## mRpL17, 39S ribosomal protein L17, mitochondrial, Drosophila melanogaster [Q9W0S6]

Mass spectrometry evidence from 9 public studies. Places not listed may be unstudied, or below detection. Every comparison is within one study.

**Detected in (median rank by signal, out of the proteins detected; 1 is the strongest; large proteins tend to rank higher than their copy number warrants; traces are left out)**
flight muscle | #800 of 2200 (1 study)
prepupa | #2000 of 6900 (1 study)
larva | #2000 of 5100 (2 studies, 1700 to 2300)
whole body | #2300 of 4900 (2 studies, 1900 to 2700)
testis | #2800 of 5700 (1 study)

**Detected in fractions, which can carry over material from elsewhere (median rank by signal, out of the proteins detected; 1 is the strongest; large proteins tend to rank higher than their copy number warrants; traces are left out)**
L2-4 cells, final pellet | #560 of 3300 (1 study)
L2-4 cells, membranes | #780 of 3900 (1 study)

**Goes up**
heterozygous atg2 mutation vs mtDNA mutator alone — whole third instar Drosophila melanogaster larvae — 2.2-fold (n=4)
heterozygous dilp1 mutation vs mtDNA mutator alone — whole third instar Drosophila melanogaster larvae — 2-fold (n=4)

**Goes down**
salm knockdown vs wild type — indirect flight muscles of adult Drosophila melanogaster — 2.5-fold (n=2)
POLγ exonuclease-deficient mtDNA mutator vs tamas wild-type control — whole third instar Drosophila melanogaster larvae — 1.5-fold (n=4)

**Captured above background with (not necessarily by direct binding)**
UV crosslinked vs non-crosslinked — oligo-dT polyA+ RNA pull-downs from Drosophila S2 cells — 4.4-fold (n=3)

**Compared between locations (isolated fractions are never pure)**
jump muscle vs flight muscle — Drosophila melanogaster — 2.9-fold lower (n=2)